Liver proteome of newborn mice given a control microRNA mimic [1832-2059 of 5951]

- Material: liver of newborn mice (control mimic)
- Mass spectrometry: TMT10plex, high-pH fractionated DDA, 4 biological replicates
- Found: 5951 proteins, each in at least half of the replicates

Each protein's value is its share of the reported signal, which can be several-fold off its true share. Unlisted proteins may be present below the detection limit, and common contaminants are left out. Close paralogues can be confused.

1832. Tbcc (Tubulin-specific chaperone C) [Q8VCN9] — 98 ppm
1833. Ndufa7 (NADH dehydrogenase [ubiquinone] 1 alpha subcomplex subunit 7) [Q9Z1P6] — 98 ppm
1834. Magt1 (Dolichyl-diphosphooligosaccharide--protein glycosyltransferase subunit MAGT1) [Q9CQY5] — 98 ppm
1835. Txlna (Alpha-taxilin) [Q6PAM1] — 98 ppm
1836. Mta1 (Metastasis-associated protein MTA1) [Q8K4B0] — 98 ppm
1837. Txnrd2 (Thioredoxin reductase 2, mitochondrial) [Q9JLT4] — 98 ppm
1838. Hmgcr (3-hydroxy-3-methylglutaryl-coenzyme A reductase) [Q01237] — 98 ppm
1839. Pelo (Protein pelota homolog) [Q80X73] — 98 ppm
1840. Gphn (Gephyrin) [Q8BUV3] — 97 ppm
1841. Isyna1 (Inositol-3-phosphate synthase 1) [Q9JHU9] — 97 ppm
1842. Tcea3 (Transcription elongation factor A protein 3) [P23881] — 97 ppm
1843. Acta1 (Actin, alpha skeletal muscle) [P68134] — 97 ppm
1844. Marcksl1 (MARCKS-related protein) [P28667] — 97 ppm
1845. Tcea1 (Transcription elongation factor A protein 1) [P10711] — 97 ppm
1846. Rad21 (Double-strand-break repair protein rad21 homolog) [Q61550] — 97 ppm
1847. Drg1 (Developmentally-regulated GTP-binding protein 1) [P32233] — 97 ppm
1848. Acbd3 (Golgi resident protein GCP60) [Q8BMP6] — 97 ppm
1849. Sf3b6 (Splicing factor 3B subunit 6) [P59708] — 97 ppm
1850. Xab2 (Pre-mRNA-splicing factor SYF1) [Q9DCD2] — 96 ppm
1851. Nme1 (Nucleoside diphosphate kinase A) [P15532] — 96 ppm
1852. Ttr (Transthyretin) [P07309] — 96 ppm
1853. H2az1 (Histone H2A.Z) [P0C0S6] — 96 ppm
1854. Fkbp9 (Peptidyl-prolyl cis-trans isomerase FKBP9) [Q9Z247] — 96 ppm
1855. Ankfy1 (Rabankyrin-5) [Q810B6] — 96 ppm
1856. Fkbp10 (Peptidyl-prolyl cis-trans isomerase FKBP10) [Q61576] — 96 ppm
1857. Rnf40 (E3 ubiquitin-protein ligase BRE1B) [Q3U319] — 96 ppm
1858. Acsl4 (Long-chain-fatty-acid--CoA ligase 4) [Q9QUJ7] — 96 ppm
1859. Coq8a (Atypical kinase COQ8A, mitochondrial) [Q60936] — 96 ppm
1860. Bcs1l (Mitochondrial chaperone BCS1) [Q9CZP5] — 95 ppm
1861. Nipsnap3b (Protein NipSnap homolog 3B) [Q9CQE1] — 95 ppm
1862. Rasip1 (Ras-interacting protein 1) [Q3U0S6] — 95 ppm
1863. Calu (Calumenin) [O35887] — 95 ppm
1864. Stk24 (Serine/threonine-protein kinase 24) [Q99KH8] — 95 ppm
1865. Igf2bp2 (Insulin-like growth factor 2 mRNA-binding protein 2) [Q5SF07] — 95 ppm
1866. Hnrnph2 (Heterogeneous nuclear ribonucleoprotein H2) [P70333] — 95 ppm
1867. Gstt3 (Glutathione S-transferase theta-3) [Q99L20] — 95 ppm
1868. Ppp2r2a (Serine/threonine-protein phosphatase 2A 55 kDa regulatory subunit B alpha isoform) [Q6P1F6] — 95 ppm
1869. Actr1b (Beta-centractin) [Q8R5C5] — 95 ppm
1870. Tmed2 (Transmembrane emp24 domain-containing protein 2) [Q9R0Q3] — 95 ppm
1871. Gm10358 (Glyceraldehyde-3-phosphate dehydrogenase) [A0A1D5RLD8] — 95 ppm
1872. Rbm26 (RNA-binding protein 26) [Q6NZN0] — 95 ppm
1873. Septin2 (Septin-2) [P42208] — 95 ppm
1874. Cisd3 (CDGSH iron-sulfur domain-containing protein 3, mitochondrial) [B1AR13] — 95 ppm
1875. Ccdc9 (Coiled-coil domain-containing protein 9) [Q8VC31] — 95 ppm
1876. Ttll12 (Tubulin--tyrosine ligase-like protein 12) [Q3UDE2] — 95 ppm
1877. Apex1 (DNA repair nuclease/redox regulator APEX1) [P28352] — 95 ppm
1878. Rcc1 (Regulator of chromosome condensation) [Q8VE37] — 94 ppm
1879. Birc6 (Dual E2 ubiquitin-conjugating enzyme/E3 ubiquitin-protein ligase BIRC6) [O88738] — 94 ppm
1880. Rplp2 (Large ribosomal subunit protein P2) [P99027] — 94 ppm
1881. Galnt2 (Polypeptide N-acetylgalactosaminyltransferase 2) [Q6PB93] — 94 ppm
1882. Arid1a (AT-rich interactive domain-containing protein 1A) [A2BH40] — 94 ppm
1883. Aprt (Adenine phosphoribosyltransferase) [P08030] — 94 ppm
1884. Postn (Periostin) [Q62009] — 94 ppm
1885. Lrrc40 (Leucine-rich repeat-containing protein 40) [Q9CRC8] — 94 ppm
1886. Dis3 (Exosome complex exonuclease RRP44) [Q9CSH3] — 94 ppm
1887. Tmx2 (Thioredoxin-related transmembrane protein 2) [Q9D710] — 94 ppm
1888. Q9CYS6 (Uncharacterized protein C2orf72 homolog) — 94 ppm
1889. Hsd17b8 ((3R)-3-hydroxyacyl-CoA dehydrogenase) [P50171] — 94 ppm
1890. St6gal1 (Beta-galactoside alpha-2,6-sialyltransferase 1) [Q64685] — 93 ppm
1891. Srp9 (Signal recognition particle 9 kDa protein) [P49962] — 93 ppm
1892. Cirbp (Cold-inducible RNA-binding protein) [P60824] — 93 ppm
1893. Abca8b (ABC-type organic anion transporter ABCA8B) [Q8K440] — 93 ppm
1894. Ank3 (Ankyrin-3) [G5E8K5] — 93 ppm
1895. Gc (Vitamin D-binding protein) [P21614] — 93 ppm
1896. Clmn (Calmin) [Q8C5W0] — 93 ppm
1897. Wars1 (Tryptophan--tRNA ligase, cytoplasmic) [P32921] — 93 ppm
1898. Tmed4 (Transmembrane emp24 domain-containing protein 4) [Q8R1V4] — 93 ppm
1899. Manba (Beta-mannosidase) [Q8K2I4] — 93 ppm
1900. Zc3h18 (Zinc finger CCCH domain-containing protein 18) [Q0P678] — 93 ppm
1901. Nap1l4 (Nucleosome assembly protein 1-like 4) [Q78ZA7] — 93 ppm
1902. Snx9 (Sorting nexin-9) [Q91VH2] — 93 ppm
1903. Snrpg (Small nuclear ribonucleoprotein G) [P62309] — 93 ppm
1904. Igkc (Immunoglobulin kappa constant) [P01837] — 93 ppm
1905. Arap1 (Arf-GAP with Rho-GAP domain, ANK repeat and PH domain-containing protein 1) [Q4LDD4] — 93 ppm
1906. Tstd1 (Thiosulfate sulfurtransferase (rhodanese)-like domain-containing 1) [E9PY03] — 93 ppm
1907. Zyx (Zyxin) [Q62523] — 93 ppm
1908. Csk (Tyrosine-protein kinase CSK) [P41241] — 92 ppm
1909. Smu1 (WD40 repeat-containing protein SMU1) [Q3UKJ7] — 92 ppm
1910. Acp6 (Lysophosphatidic acid phosphatase type 6) [Q8BP40] — 92 ppm
1911. Tbc1d15 (TBC1 domain family member 15) [Q9CXF4] — 92 ppm
1912. Phka2 (Phosphorylase b kinase regulatory subunit alpha, liver isoform) [Q8BWJ3] — 92 ppm
1913. Erp29 (Endoplasmic reticulum resident protein 29) [P57759] — 92 ppm
1914. Copg2 (Coatomer subunit gamma-2) [Q9QXK3] — 92 ppm
1915. Aldh1a1 (Aldehyde dehydrogenase 1A1) [P24549] — 92 ppm
1916. Gfus (GDP-L-fucose synthase) [P23591] — 92 ppm
1917. Igfbp1 (Insulin-like growth factor-binding protein 1) [P47876] — 92 ppm
1918. Nat8f1 (N-acetyltransferase 8F1) [Q9JIZ0] — 92 ppm
1919. Csnk1a1 (Casein kinase I isoform alpha) [Q8BK63] — 92 ppm
1920. RTRAF (RNA transcription, translation and transport factor protein) [Q9CQE8] — 91 ppm
1921. Hacd3 (Very-long-chain (3R)-3-hydroxyacyl-CoA dehydratase 3) [Q8K2C9] — 91 ppm
1922. Rab5a (Ras-related protein Rab-5A) [Q9CQD1] — 91 ppm
1923. Napa (Alpha-soluble NSF attachment protein) [Q9DB05] — 91 ppm
1924. Tbc1d17 (TBC1 domain family member 17) [Q8BYH7] — 91 ppm
1925. Ppt1 (Palmitoyl-protein thioesterase 1) [O88531] — 91 ppm
1926. Sae1 (SUMO-activating enzyme subunit 1) [Q9R1T2] — 91 ppm
1927. Cul3 (Cullin-3) [Q9JLV5] — 91 ppm
1928. Aldoc (Fructose-bisphosphate aldolase C) [P05063] — 91 ppm
1929. Ccdc51 (Mitochondrial potassium channel) [Q3URS9] — 91 ppm
1930. Zranb2 (Zinc finger Ran-binding domain-containing protein 2) [Q9R020] — 91 ppm
1931. Ube2n (Ubiquitin-conjugating enzyme E2 N) [P61089] — 90 ppm
1932. Wbp11 (WW domain-binding protein 11) [Q923D5] — 90 ppm
1933. Slc16a7 (Monocarboxylate transporter 2) [O70451] — 90 ppm
1934. Tor1aip1 (Torsin-1A-interacting protein 1) [Q921T2] — 90 ppm
1935. Tap2 (Antigen peptide transporter 2) [P36371] — 90 ppm
1936. Slc26a1 (Sulfate anion transporter 1) [P58735] — 90 ppm
1937. Mrps12 (Small ribosomal subunit protein uS12m) [O35680] — 89 ppm
1938. Prpsap1 (Phosphoribosyl pyrophosphate synthase-associated protein 1) [Q9D0M1] — 89 ppm
1939. Hykk (Hydroxylysine kinase) [Q5U5V2] — 89 ppm
1940. Abi1 (Abl interactor 1) [Q8CBW3] — 89 ppm
1941. Nat10 (RNA cytidine acetyltransferase) [Q8K224] — 89 ppm
1942. Dis3l2 (DIS3-like exonuclease 2) [Q8CI75] — 89 ppm
1943. Steap3 (Metalloreductase STEAP3) [Q8CI59] — 89 ppm
1944. Myef2 (Myelin expression factor 2) [Q8C854] — 89 ppm
1945. Wasf2 (Actin-binding protein WASF2) [Q8BH43] — 89 ppm
1946. Prkaca (cAMP-dependent protein kinase catalytic subunit alpha) [P05132] — 89 ppm
1947. Tars2 (Threonine--tRNA ligase, mitochondrial) [Q3UQ84] — 89 ppm
1948. Mprip (Myosin phosphatase Rho-interacting protein) [P97434] — 89 ppm
1949. Atxn2 (Ataxin-2) [O70305] — 89 ppm
1950. Sub1 (Activated RNA polymerase II transcriptional coactivator p15) [P11031] — 89 ppm
1951. Nme3 (Nucleoside diphosphate kinase 3) [Q9WV85] — 89 ppm
1952. Pdhb (Pyruvate dehydrogenase E1 component subunit beta, mitochondrial) [Q9D051] — 88 ppm
1953. Gripap1 (GRIP1-associated protein 1) [Q8VD04] — 88 ppm
1954. Gnai3 (Guanine nucleotide-binding protein G(i) subunit alpha-3) [Q9DC51] — 88 ppm
1955. Ufc1 (Ubiquitin-fold modifier-conjugating enzyme 1) [Q9CR09] — 88 ppm
1956. Serpinb1a (Leukocyte elastase inhibitor A) [Q9D154] — 88 ppm
1957. Pycr3 (Pyrroline-5-carboxylate reductase 3) [Q9DCC4] — 88 ppm
1958. Arfgap3 (ADP-ribosylation factor GTPase-activating protein 3) [Q9D8S3] — 88 ppm
1959. Atp5mf (ATP synthase F(0) complex subunit f, mitochondrial) [P56135] — 88 ppm
1960. Hgs (Hepatocyte growth factor-regulated tyrosine kinase substrate) [Q99LI8] — 88 ppm
1961. Supt6h (Transcription elongation factor SPT6) [Q62383] — 88 ppm
1962. Chmp2a (Charged multivesicular body protein 2a) [Q9DB34] — 88 ppm
1963. Eif3m (Eukaryotic translation initiation factor 3 subunit M) [Q99JX4] — 88 ppm
1964. Prrc2a (Protein PRRC2A) [Q7TSC1] — 88 ppm
1965. Ptcd3 (Small ribosomal subunit protein mS39) [Q14C51] — 87 ppm
1966. Pqbp1 (Polyglutamine-binding protein 1) [Q91VJ5] — 87 ppm
1967. Mrps27 (Small ribosomal subunit protein mS27) [Q8BK72] — 87 ppm
1968. Capg (Macrophage-capping protein) [P24452] — 87 ppm
1969. Gstm2 (Glutathione S-transferase Mu 2) [P15626] — 87 ppm
1970. Eno3 (Beta-enolase) [P21550] — 87 ppm
1971. Cog7 (Conserved oligomeric Golgi complex subunit 7) [Q3UM29] — 87 ppm
1972. Kpna2 (Importin subunit alpha-1) [P52293] — 87 ppm
1973. Xrcc5 (X-ray repair cross-complementing protein 5) [P27641] — 87 ppm
1974. Psmd7 (26S proteasome non-ATPase regulatory subunit 7) [P26516] — 87 ppm
1975. Rab3gap1 (Rab3 GTPase-activating protein catalytic subunit) [Q80UJ7] — 87 ppm
1976. U2af1 (Splicing factor U2AF 35 kDa subunit) [Q9D883] — 86 ppm
1977. Ascc3 (Activating signal cointegrator 1 complex subunit 3) [E9PZJ8] — 86 ppm
1978. Dhdh (Trans-1,2-dihydrobenzene-1,2-diol dehydrogenase) [Q9DBB8] — 86 ppm
1979. F5 (Coagulation factor V) [O88783] — 86 ppm
1980. Eif4a2 (Eukaryotic initiation factor 4A-II) [P10630] — 86 ppm
1981. Vps45 (Vacuolar protein sorting-associated protein 45) [P97390] — 86 ppm
1982. Aifm2 (Ferroptosis suppressor protein 1) [Q8BUE4] — 86 ppm
1983. Prdx3 (Thioredoxin-dependent peroxide reductase, mitochondrial) [P20108] — 86 ppm
1984. Ube3a (Ubiquitin-protein ligase E3A) [O08759] — 86 ppm
1985. Gadd45gip1 (Large ribosomal subunit protein mL64) [Q9CR59] — 86 ppm
1986. Pdia2 (Protein disulfide-isomerase A2) [D3Z6P0] — 86 ppm
1987. Spart (Spartin) [Q8R1X6] — 86 ppm
1988. Cers2 (Ceramide synthase 2) [Q924Z4] — 86 ppm
1989. Wdhd1 (WD repeat and HMG-box DNA-binding protein 1) [P59328] — 86 ppm
1990. Eif3k (Eukaryotic translation initiation factor 3 subunit K) [Q9DBZ5] — 86 ppm
1991. Scrn2 (Secernin-2) [Q8VCA8] — 86 ppm
1992. Ugt2b36 (UDP-glucuronosyltransferase) [Q3UEP4] — 86 ppm
1993. Dhx29 (ATP-dependent RNA helicase DHX29) [Q6PGC1] — 86 ppm
1994. Vps35l (VPS35 endosomal protein-sorting factor-like) [Q8BWQ6] — 85 ppm
1995. Otub1 (Ubiquitin thioesterase OTUB1) [Q7TQI3] — 85 ppm
1996. Ifih1 (Interferon-induced helicase C domain-containing protein 1) [Q8R5F7] — 85 ppm
1997. Mrpl1 (Large ribosomal subunit protein uL1m) [Q99N96] — 85 ppm
1998. Pitpnb (Phosphatidylinositol transfer protein beta isoform) [P53811] — 85 ppm
1999. Naxd (ATP-dependent (S)-NAD(P)H-hydrate dehydratase) [Q9CZ42] — 85 ppm
2000. Kif4 (Chromosome-associated kinesin KIF4) [P33174] — 85 ppm
2001. Hmox1 (Heme oxygenase 1) [P14901] — 85 ppm
2002. Epb41l5 (Band 4.1-like protein 5) [Q8BGS1] — 85 ppm
2003. Akap9 (A-kinase anchor protein 9) [Q70FJ1] — 85 ppm
2004. Ndufv2 (NADH dehydrogenase [ubiquinone] flavoprotein 2, mitochondrial) [Q9D6J6] — 85 ppm
2005. Pex14 (Peroxisomal membrane protein PEX14) [Q9R0A0] — 85 ppm
2006. Flot2 (Flotillin-2) [Q60634] — 85 ppm
2007. Urah (5-hydroxyisourate hydrolase) [Q9CRB3] — 85 ppm
2008. Ergic3 (Endoplasmic reticulum-Golgi intermediate compartment protein 3) [Q9CQE7] — 85 ppm
2009. Rrp1 (Ribosomal RNA processing protein 1 homolog A) [P56183] — 85 ppm
2010. Ces1c (Carboxylesterase 1C) [P23953] — 85 ppm
2011. Mtor (Serine/threonine-protein kinase mTOR) [Q9JLN9] — 85 ppm
2012. Kpna4 (Importin subunit alpha-3) [O35343] — 85 ppm
2013. Tnxb (Tenascin XB) [A0A5F8MPH8] — 85 ppm
2014. Dnaja3 (DnaJ homolog subfamily A member 3, mitochondrial) [Q99M87] — 85 ppm
2015. Myom2 (Myomesin 2) [Q14BI5] — 84 ppm
2016. Appl1 (DCC-interacting protein 13-alpha) [Q8K3H0] — 84 ppm
2017. Lims1 (LIM and senescent cell antigen-like-containing domain protein 1) [Q99JW4] — 84 ppm
2018. Cdk9 (Cyclin-dependent kinase 9) [Q99J95] — 84 ppm
2019. Clca3a1 (Calcium-activated chloride channel regulator 3A-1) [Q9QX15] — 84 ppm
2020. Cstdc5 (Cystatin domain-containing 5) [Q497J0] — 84 ppm
2021. Gigyf2 (GRB10-interacting GYF protein 2) [Q6Y7W8] — 84 ppm
2022. Mthfsl (5-formyltetrahydrofolate cyclo-ligase) [L7N466] — 84 ppm
2023. Surf4 (Surfeit locus protein 4) [Q64310] — 84 ppm
2024. Lmo7 (LIM domain only 7) [E9PYF4] — 84 ppm
2025. Phldb2 (Pleckstrin homology-like domain family B member 2) [Q8K1N2] — 83 ppm
2026. Tns1 (Tensin-1) [E9Q0S6] — 83 ppm
2027. Os9 (Protein OS-9) [Q8K2C7] — 83 ppm
2028. Glo1 (Lactoylglutathione lyase) [Q9CPU0] — 83 ppm
2029. Eps8l2 (Epidermal growth factor receptor kinase substrate 8-like protein 2) [Q99K30] — 83 ppm
2030. Itga6 (Integrin alpha-6) [Q61739] — 83 ppm
2031. Zmpste24 (CAAX prenyl protease 1 homolog) [Q80W54] — 83 ppm
2032. Exosc10 (Exosome complex component 10) [P56960] — 83 ppm
2033. Sumo1 (Small ubiquitin-related modifier 1) [P63166] — 83 ppm
2034. Atp6v1c1 (V-type proton ATPase subunit C 1) [Q9Z1G3] — 83 ppm
2035. Ppm1b (Protein phosphatase 1B) [P36993] — 82 ppm
2036. Baiap2l1 (BAR/IMD domain-containing adapter protein 2-like 1) [Q9DBJ3] — 82 ppm
2037. Aqp1 (Aquaporin-1) [Q02013] — 82 ppm
2038. Cdk2 (Cyclin-dependent kinase 2) [P97377] — 82 ppm
2039. Arsb (Arylsulfatase B) [P50429] — 82 ppm
2040. Dhx30 (ATP-dependent RNA helicase DHX30) [Q99PU8] — 82 ppm
2041. Rbm4 (RNA-binding protein 4) [Q8C7Q4] — 82 ppm
2042. Itgb5 (Integrin beta-5) [O70309] — 82 ppm
2043. Atp6v0d1 (V-type proton ATPase subunit d 1) [P51863] — 82 ppm
2044. Akr1b8 (Aldose reductase-related protein 2) [P45377] — 82 ppm
2045. Plcb3 (1-phosphatidylinositol 4,5-bisphosphate phosphodiesterase beta-3) [P51432] — 82 ppm
2046. Adhfe1 (Hydroxyacid-oxoacid transhydrogenase, mitochondrial) [Q8R0N6] — 82 ppm
2047. Wnk1 (Serine/threonine-protein kinase WNK1) [P83741] — 81 ppm
2048. Gjb1 (Gap junction beta-1 protein) [P28230] — 81 ppm
2049. Pigs (GPI-anchor transamidase component PIGS) [Q6PD26] — 81 ppm
2050. Arf5 (ADP-ribosylation factor 5) [P84084] — 81 ppm
2051. Csnk2a1 (Casein kinase II subunit alpha) [Q60737] — 81 ppm
2052. Rabep1 (Rab GTPase-binding effector protein 1) [O35551] — 81 ppm
2053. Mocs3 (Adenylyltransferase and sulfurtransferase MOCS3) [A2BDX3] — 81 ppm
2054. Capn1 (Calpain-1 catalytic subunit) [O35350] — 81 ppm
2055. Map2k1 (Dual specificity mitogen-activated protein kinase kinase 1) [P31938] — 81 ppm
2056. Cisd2 (CDGSH iron-sulfur domain-containing protein 2) [Q9CQB5] — 81 ppm
2057. Npl (N-acetylneuraminate lyase) [Q9DCJ9] — 81 ppm
2058. Plrg1 (Pleiotropic regulator 1) [Q922V4] — 81 ppm
2059. Anp32b (Acidic leucine-rich nuclear phosphoprotein 32 family member B) [Q9EST5] — 81 ppm